**SKIC2 (Ski2 like RNA helicase) in Sus scrofa**

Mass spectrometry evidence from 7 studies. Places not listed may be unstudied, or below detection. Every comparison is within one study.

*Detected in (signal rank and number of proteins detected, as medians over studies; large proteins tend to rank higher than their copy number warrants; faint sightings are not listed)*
  pancreas | rank 1400 of 6500 (2 studies, 830 to 1900)
  pancreatic ductal organoids | rank 1800 of 8300 (1 study)
  caudate nucleus | rank 2400 of 5100 (1 study)
  cerebral cortex | rank 2600 of 4600 (1 study)
  longissimus dorsi muscle | rank 2800 of 5100 (1 study)
  lung | rank 3300 of 6100 (1 study)
  anterior pituitary cells | rank 3800 of 6400 (1 study)